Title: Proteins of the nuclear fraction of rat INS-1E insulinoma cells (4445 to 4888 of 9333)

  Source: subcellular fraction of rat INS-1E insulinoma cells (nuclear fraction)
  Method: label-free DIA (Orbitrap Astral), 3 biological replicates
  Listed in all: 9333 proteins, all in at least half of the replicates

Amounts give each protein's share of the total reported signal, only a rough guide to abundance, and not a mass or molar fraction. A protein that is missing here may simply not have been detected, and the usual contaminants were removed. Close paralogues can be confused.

  Patl1 | 8.3 ppm
  Cdc42bpg | 8.3 ppm
  Tpp2 | 8.3 ppm
  Dnajc21 | 8.3 ppm
  Isg20 | 8.3 ppm
  Atxn10 | 8.3 ppm
  Maged2 | 8.3 ppm
  Hlcs | 8.3 ppm
  Snx4 | 8.3 ppm
  Porcn | 8.3 ppm
  Neil1 | 8.3 ppm
  Pnpla8 | 8.3 ppm
  C1d | 8.3 ppm
  Smurf1 | 8.3 ppm
  Dpf3 | 8.3 ppm
  Psat1 | 8.3 ppm
  C15h14orf93 | 8.3 ppm
  Ide | 8.2 ppm
  Yaf2 | 8.2 ppm
  Cnnm3 | 8.2 ppm
  Pip4k2a | 8.2 ppm
  Zfp319 | 8.2 ppm
  Ntrk3 | 8.2 ppm
  Mapk15 | 8.2 ppm
  Asns | 8.2 ppm
  Reep6 | 8.2 ppm
  Mief1 | 8.2 ppm
  Dop1b | 8.2 ppm
  Atxn1l | 8.2 ppm
  Isca1 | 8.2 ppm
  Rbfa | 8.2 ppm
  Cdk12 | 8.2 ppm
  Tor1aip2 | 8.2 ppm
  Mettl17 | 8.2 ppm
  Sephs1 | 8.2 ppm
  Actr8 | 8.1 ppm
  Prpf40b | 8.1 ppm
  Sardh | 8.1 ppm
  Shc1 | 8.1 ppm
  Rdh11 | 8.1 ppm
  Naglu | 8.1 ppm
  Mtor | 8.1 ppm
  2510039O18Rikl | 8.1 ppm
  Ncapg | 8.1 ppm
  Adamts14 | 8.1 ppm
  Rtn4rl1 | 8.1 ppm
  B4galt3 | 8.1 ppm
  Grb7 | 8.1 ppm
  Mpdz | 8.1 ppm
  Kat5 | 8.1 ppm
  Fdps | 8.1 ppm
  Ppp2r1b | 8.1 ppm
  Pon2 | 8.1 ppm
  Snx2 | 8.1 ppm
  Ubr4 | 8.1 ppm
  Qars1 | 8.1 ppm
  Nsl1 | 8.1 ppm
  Dis3l2 | 8.1 ppm
  Psmf1 | 8.1 ppm
  Ipo9 | 8 ppm
  Sars2 | 8 ppm
  Dipk2a | 8 ppm
  Slc25a23 | 8 ppm
  Stxbp2 | 8 ppm
  Anp32a | 8 ppm
  App | 8 ppm
  Il6st | 8 ppm
  Psmb5 | 8 ppm
  Poglut2 | 8 ppm
  Lpcat2 | 8 ppm
  Rpa3l1 | 8 ppm
  Fut8 | 8 ppm
  Bicd1 | 8 ppm
  Zbtb45 | 8 ppm
  Cst3 | 7.9 ppm
  Pdlim5 | 7.9 ppm
  Tmem86b | 7.9 ppm
  Pcnp | 7.9 ppm
  Ercc1 | 7.9 ppm
  Nlgn3 | 7.9 ppm
  Slc24a2 | 7.9 ppm
  Tchp | 7.9 ppm
  Spryd4 | 7.9 ppm
  Akap13 | 7.9 ppm
  Kmt5b | 7.9 ppm
  Med4 | 7.9 ppm
  Akr1a1 | 7.9 ppm
  Hsdl1 | 7.9 ppm
  Emx1 | 7.9 ppm
  Anapc7 | 7.9 ppm
  Gabarapl1 | 7.9 ppm
  Scaper | 7.9 ppm
  Xiap | 7.9 ppm
  Txlna | 7.9 ppm
  Ehd1 | 7.9 ppm
  Lrrc8d | 7.9 ppm
  Strn4 | 7.9 ppm
  C3h9orf78 | 7.9 ppm
  Nckipsd | 7.8 ppm
  Skic2 | 7.8 ppm
  Fndc3a | 7.8 ppm
  Ldb3 | 7.8 ppm
  Kars1 | 7.8 ppm
  Cant1 | 7.8 ppm
  Eif2ak4 | 7.8 ppm
  Abcg3l1 | 7.8 ppm
  Pgs1 | 7.8 ppm
  Vcpip1 | 7.8 ppm
  Klhl15 | 7.8 ppm
  Fasn | 7.8 ppm
  Abcb9 | 7.8 ppm
  Upf2 | 7.8 ppm
  Iqcb1 | 7.8 ppm
  Alg3 | 7.8 ppm
  Clcc1 | 7.8 ppm
  Chmp5 | 7.8 ppm
  Eci1 | 7.8 ppm
  Mgat2 | 7.8 ppm
  Hint1 | 7.8 ppm
  Prdm10 | 7.8 ppm
  Rabac1 | 7.8 ppm
  Cacna1c | 7.8 ppm
  Fsd1l | 7.8 ppm
  Taf8 | 7.8 ppm
  Ppp3r1 | 7.8 ppm
  Mug2 | 7.8 ppm
  Nedd4l | 7.8 ppm
  Ranbp9 | 7.7 ppm
  Ing1 | 7.7 ppm
  Zbtb7a | 7.7 ppm
  Impdh1 | 7.7 ppm
  Taok1 | 7.7 ppm
  Gtf2h1 | 7.7 ppm
  Zmym5 | 7.7 ppm
  Mospd2 | 7.7 ppm
  Get4 | 7.7 ppm
  Fam111a | 7.7 ppm
  Irgm | 7.7 ppm
  Pcmt1 | 7.7 ppm
  Arhgef1 | 7.7 ppm
  Golga5 | 7.7 ppm
  Thoc7 | 7.7 ppm
  Pard6g | 7.7 ppm
  Fbxo21 | 7.7 ppm
  Slc4a7 | 7.7 ppm
  Clcn5 | 7.7 ppm
  Isg15 | 7.7 ppm
  Ssu72 | 7.7 ppm
  Cry2 | 7.7 ppm
  Zmynd11 | 7.7 ppm
  Il1r1 | 7.7 ppm
  Vezf1 | 7.7 ppm
  Unk | 7.7 ppm
  Atp8a2 | 7.7 ppm
  Nav2 | 7.6 ppm
  ENSRNOG00000069809 | 7.6 ppm
  Stambp | 7.6 ppm
  Pcdh1 | 7.6 ppm
  Wnk1 | 7.6 ppm
  Cbfb | 7.6 ppm
  Endod1 | 7.6 ppm
  Cpt1a | 7.6 ppm
  Kmt5a | 7.6 ppm
  Ghr | 7.6 ppm
  Stat1 | 7.6 ppm
  Ctsl | 7.6 ppm
  Aimp2 | 7.6 ppm
  Stk35 | 7.6 ppm
  Hmgn2 | 7.5 ppm
  Map2k7 | 7.5 ppm
  Armc8 | 7.5 ppm
  Tp53bp2 | 7.5 ppm
  Zdhhc14 | 7.5 ppm
  Serinc2 | 7.5 ppm
  Pex16 | 7.5 ppm
  Spag9 | 7.5 ppm
  Stk25 | 7.5 ppm
  Nfu1 | 7.5 ppm
  Gabbr2 | 7.5 ppm
  Pcdhb2 | 7.5 ppm
  Aldh5a1 | 7.5 ppm
  Zgrf1 | 7.5 ppm
  Ercc6 | 7.5 ppm
  Naa40 | 7.5 ppm
  Zrsr2 | 7.5 ppm
  Gpsm1 | 7.5 ppm
  Stk40 | 7.5 ppm
  Znf467 | 7.5 ppm
  Gata4 | 7.5 ppm
  Stx4 | 7.5 ppm
  Clip1 | 7.5 ppm
  Mpp3 | 7.5 ppm
  Pigk | 7.5 ppm
  Cnp | 7.5 ppm
  Cdc20 | 7.5 ppm
  Dnttip1 | 7.5 ppm
  Flvcr1 | 7.4 ppm
  Txn2 | 7.4 ppm
  Rtf1 | 7.4 ppm
  Cox16 | 7.4 ppm
  Pigu | 7.4 ppm
  Epdr1 | 7.4 ppm
  Riox2 | 7.4 ppm
  Phf6 | 7.4 ppm
  Sugp1 | 7.4 ppm
  Mfn1 | 7.4 ppm
  Washc4 | 7.4 ppm
  Asf1a | 7.4 ppm
  Dnajc25 | 7.4 ppm
  Ucp2 | 7.4 ppm
  Acan | 7.4 ppm
  Clic1 | 7.4 ppm
  Lpgat1 | 7.3 ppm
  Abhd6 | 7.3 ppm
  Dhrs1 | 7.3 ppm
  Nln | 7.3 ppm
  Scrt1 | 7.3 ppm
  Rce1 | 7.3 ppm
  Pcif1 | 7.3 ppm
  Sptlc1 | 7.3 ppm
  Cd1d | 7.3 ppm
  Wdr13 | 7.3 ppm
  Ntrk1 | 7.3 ppm
  Traf7 | 7.3 ppm
  Npepps | 7.3 ppm
  Hspa14 | 7.3 ppm
  Sort1 | 7.3 ppm
  Pals1 | 7.3 ppm
  Man1a2 | 7.3 ppm
  Inppl1 | 7.3 ppm
  Rheb | 7.3 ppm
  Gtf2a1 | 7.3 ppm
  Cpox | 7.3 ppm
  Fkrp | 7.3 ppm
  Ech1 | 7.3 ppm
  Lgalsl | 7.3 ppm
  Tsnax | 7.3 ppm
  Comtd1 | 7.3 ppm
  Aig1 | 7.3 ppm
  Dera | 7.3 ppm
  Ube2e2 | 7.3 ppm
  Wnk3 | 7.2 ppm
  Tubgcp6 | 7.2 ppm
  Borcs5 | 7.2 ppm
  Ddx28 | 7.2 ppm
  Sestd1 | 7.2 ppm
  Fyco1 | 7.2 ppm
  Ccdc136 | 7.2 ppm
  Naxd | 7.2 ppm
  Zfp324 | 7.2 ppm
  Xrcc5 | 7.2 ppm
  Prss23 | 7.2 ppm
  Tmem70 | 7.2 ppm
  Spint1 | 7.2 ppm
  Npdc1 | 7.2 ppm
  Cluh | 7.2 ppm
  Thap12 | 7.2 ppm
  Stam | 7.2 ppm
  Hnf1a | 7.2 ppm
  Celf6 | 7.2 ppm
  Naa16 | 7.2 ppm
  Gpc6 | 7.2 ppm
  Fam135a | 7.1 ppm
  Gadd45gip1 | 7.1 ppm
  Washc2 | 7.1 ppm
  Rdh14 | 7.1 ppm
  Lclat1 | 7.1 ppm
  Park7 | 7.1 ppm
  Tars1 | 7.1 ppm
  Septin3 | 7.1 ppm
  Acbd5 | 7.1 ppm
  Nptx1 | 7.1 ppm
  Frmd5 | 7.1 ppm
  Ankle2 | 7.1 ppm
  Entpd5 | 7.1 ppm
  Negr1 | 7.1 ppm
  Prr12 | 7.1 ppm
  Ache | 7.1 ppm
  Pole3 | 7.1 ppm
  Dip2b | 7.1 ppm
  Irgm2 | 7.1 ppm
  Maip1 | 7.1 ppm
  Slc66a3 | 7.1 ppm
  Acad8 | 7.1 ppm
  Rnf130 | 7.1 ppm
  Ndufaf2 | 7.1 ppm
  Agps | 7.1 ppm
  Lrfn3 | 7.1 ppm
  Heatr3 | 7.1 ppm
  Gpx4 | 7.1 ppm
  Ptprs | 7.1 ppm
  Hprt1 | 7.1 ppm
  Chmp2a | 7.1 ppm
  Klhdc10 | 7.1 ppm
  Tmed5 | 7.1 ppm
  Fdxr | 7 ppm
  Tafazzin | 7 ppm
  Wasf1 | 7 ppm
  Plbd2 | 7 ppm
  C20h6orf136 | 7 ppm
  Actr6 | 7 ppm
  Zfp873 | 7 ppm
  Spc25 | 7 ppm
  Pdrg1 | 7 ppm
  Tcf25 | 7 ppm
  Cmpk1 | 7 ppm
  Spindoc | 7 ppm
  Iqgap3 | 7 ppm
  Ormdl2 | 7 ppm
  Aldh6a1 | 7 ppm
  Mrps12 | 7 ppm
  Ift81 | 7 ppm
  Fnip2 | 7 ppm
  Myo1e | 7 ppm
  Cbll1 | 7 ppm
  Usp48 | 7 ppm
  Ptprt | 7 ppm
  Hdhd5 | 6.9 ppm
  Pus10 | 6.9 ppm
  Btaf1 | 6.9 ppm
  Pcgf1 | 6.9 ppm
  Gtf2e1 | 6.9 ppm
  Tmem181 | 6.9 ppm
  Mtfr1 | 6.9 ppm
  Mob4 | 6.9 ppm
  Mt-atp8 | 6.9 ppm
  Tada2a | 6.9 ppm
  Pcsk1n | 6.9 ppm
  Miga2 | 6.9 ppm
  Eef1e1 | 6.9 ppm
  Secisbp2 | 6.9 ppm
  Skic3 | 6.9 ppm
  Zfp598 | 6.9 ppm
  Kdm1b | 6.9 ppm
  Zfp35 | 6.8 ppm
  Pla2g6 | 6.8 ppm
  Abhd17c | 6.8 ppm
  Tpd52 | 6.8 ppm
  LOC103693502 | 6.8 ppm
  Dhodh | 6.8 ppm
  Abce1 | 6.8 ppm
  Atxn7l3b | 6.8 ppm
  Snx13 | 6.8 ppm
  Eif4h | 6.8 ppm
  Scfd2 | 6.8 ppm
  Cops6 | 6.8 ppm
  Klhl2 | 6.8 ppm
  Large1 | 6.8 ppm
  Gps2 | 6.8 ppm
  Naa30 | 6.8 ppm
  Strn3 | 6.8 ppm
  Cdk17 | 6.8 ppm
  Zfp619l1 | 6.8 ppm
  Vps41 | 6.8 ppm
  Dvl3 | 6.8 ppm
  Itm2b | 6.8 ppm
  Gsn | 6.8 ppm
  Sugt1 | 6.7 ppm
  Fam171a1 | 6.7 ppm
  Ncaph2 | 6.7 ppm
  Yju2 | 6.7 ppm
  Sde2 | 6.7 ppm
  Cystm1 | 6.7 ppm
  Dnajb5 | 6.7 ppm
  Alg8 | 6.7 ppm
  Bnip1 | 6.7 ppm
  Vps13d | 6.7 ppm
  Cep55 | 6.7 ppm
  Emc10 | 6.7 ppm
  Mrpl51 | 6.7 ppm
  Naa25 | 6.7 ppm
  Smap1 | 6.7 ppm
  Ankib1 | 6.7 ppm
  Moap1 | 6.7 ppm
  Acbd4 | 6.7 ppm
  Sirt5 | 6.7 ppm
  Hacl1 | 6.7 ppm
  Pde10a | 6.7 ppm
  Adpgk | 6.7 ppm
  Cnep1r1 | 6.7 ppm
  Lrrc41 | 6.7 ppm
  Oxsm | 6.7 ppm
  Cyfip1 | 6.7 ppm
  Tomm34 | 6.6 ppm
  Rasal2 | 6.6 ppm
  Pold2 | 6.6 ppm
  Abca2 | 6.6 ppm
  Slc1a1 | 6.6 ppm
  Ing3 | 6.6 ppm
  Vamp4 | 6.6 ppm
  Ocrl | 6.6 ppm
  Tle3 | 6.6 ppm
  Ift70b | 6.6 ppm
  Slc30a9 | 6.6 ppm
  Pecr | 6.6 ppm
  Slc37a3 | 6.6 ppm
  Nenf | 6.6 ppm
  Rassf6 | 6.6 ppm
  Osbpl1a | 6.6 ppm
  Msantd4 | 6.6 ppm
  Mthfd2 | 6.6 ppm
  Mtss1 | 6.6 ppm
  Zfp407 | 6.6 ppm
  Myorg | 6.6 ppm
  Cds1 | 6.6 ppm
  Card9 | 6.6 ppm
  Tmem65 | 6.5 ppm
  Dhtkd1 | 6.5 ppm
  Trps1 | 6.5 ppm
  Cep250 | 6.5 ppm
  Dnajc1 | 6.5 ppm
  Arhgef39 | 6.5 ppm
  Trim66 | 6.5 ppm
  Nbea | 6.5 ppm
  Ahcy | 6.5 ppm
  C10h17orf75 | 6.5 ppm
  Arl14ep | 6.5 ppm
  Elp2 | 6.5 ppm
  Ift56 | 6.5 ppm
  Zfp933 | 6.5 ppm
  Kdelr2 | 6.5 ppm
  Mrps18b | 6.5 ppm
  Rmnd5a | 6.5 ppm
  Svop | 6.5 ppm
  Slmap | 6.5 ppm
  Afg2a | 6.5 ppm
  Ranbp3 | 6.5 ppm
  Galnt10 | 6.5 ppm
  Cpne3 | 6.5 ppm
  Sec24a | 6.5 ppm
  Gcat | 6.5 ppm
  Rusf1 | 6.5 ppm
  Tapt1 | 6.5 ppm
  GIN1 | 6.5 ppm
  Shcbp1 | 6.4 ppm
  Taldo1 | 6.4 ppm
  Mtif2 | 6.4 ppm
  Brwd1 | 6.4 ppm
  Gmeb2 | 6.4 ppm
  Lcp1 | 6.4 ppm
  Pdcd10 | 6.4 ppm
  Poglut1 | 6.4 ppm
  Tmem9b | 6.4 ppm
  Slc9a7 | 6.4 ppm